**Delta(24)-sterol reductase (CELE_Y7A5A.1) in Caenorhabditis elegans [Q9XVZ2]**

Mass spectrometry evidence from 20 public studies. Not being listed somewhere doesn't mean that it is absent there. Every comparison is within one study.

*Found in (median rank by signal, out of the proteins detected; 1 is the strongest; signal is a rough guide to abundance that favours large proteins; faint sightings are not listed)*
intestine; no. 260 of 2100 (1 study)
whole animal; no. 970 of 5500 (2 studies, 920 to 1000)
whole body; no. 1300 of 5100 (4 studies, 1200 to 2000)
whole organism; no. 1300 of 4500 (5 studies, 1100 to 3000)
larva; no. 1500 of 3300 (1 study)
dauer larva; no. 1500 of 3100 (1 study)
young adult; no. 2400 of 5200 (2 studies, 2300 to 2400)

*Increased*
single whole adult Caenorhabditis elegans worms | adult day 10 vs adult day 1 | 1.6× (n=10)
single whole adult Caenorhabditis elegans worms | adult day 5 vs adult day 1 | 2.5× (n=11)
insoluble fraction of lysate from non-synchronized hsp-17 deletion Caenorhabditis elegans heated at 37 °C | added Sip1 vs no added chaperone | 3.2× (n=4)

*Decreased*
single whole adult Caenorhabditis elegans worms | adult day 10 vs adult day 5 | 1.6× (n=10)
whole L1 larvae of Caenorhabditis elegans (wild type N2) | UV-B (60 mJ/cm2, 6 h) vs mock treatment | 3.5× (n=5)
whole L1 larvae of Caenorhabditis elegans lin-52(n771) mutants | UV-B (60 mJ/cm2, 6 h) vs mock treatment | 2.8× (n=5)
insoluble protein aggregates from Caenorhabditis elegans | day 6 vs day 0, wild type | 2.1× (n=3)
whole Caenorhabditis elegans worms | ufd-3 mutant vs wild type | 1.6× (n=3)
soluble fraction of lysate from non-synchronized hsp-17 deletion Caenorhabditis elegans heated at 37 °C | added Sip1 vs no added chaperone | 2.2× (n=4)
whole adult C. elegans worms | day 15 vs day 1 of adulthood, wild type | 2.3× (n=4)
whole adult Caenorhabditis elegans worms fed E. coli HT115 | ncl-1 RNAi vs control RNAi at adult day 12 | 2× (n=5)
whole adult Caenorhabditis elegans worms fed E. coli HT115 | adult day 12 vs adult day 2, both control RNAi | 1.7× (n=5)
young adult Caenorhabditis elegans worms | vhl-1(ok161) mutant vs wild type | 1.6× (n=3)
whole wild-type Caenorhabditis elegans worms grown on E. coli | metformin (100 mM) vs untreated, in wild-type worms | 1.5× (n=3)

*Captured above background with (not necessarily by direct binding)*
antiserum co-immunoprecipitations from lysate of mixed-stage Caenorhabditis elegans worms | Hsp16.2 pull-down vs pre-immune serum control, at 37 °C | quantified only in Hsp16.2 37 °C (n=3)
streptavidin pull-downs of biotinylated proteins from whole L4/young adult Caenorhabditis elegans MP3 strain | SUTU-7::TurboID pull-down vs SEC-61.B TurboID control | 2× (n=3)
streptavidin pull-downs of biotinylated proteins from whole L4/young adult Caenorhabditis elegans MP3 strain | SUTU-7::TurboID pull-down in maco-1 mutant vs SEC-61.B TurboID control | 2.3× (n=3)

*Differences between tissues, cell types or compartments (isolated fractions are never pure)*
Caenorhabditis elegans | gonad vs intestine, single-worm tissue | 140× lower (n=6)
Caenorhabditis elegans | gonad vs intestine, tissue pooled from five worms | 200× lower (n=4)
Caenorhabditis elegans | gonad vs intestine | quantified only in intestine (n=3)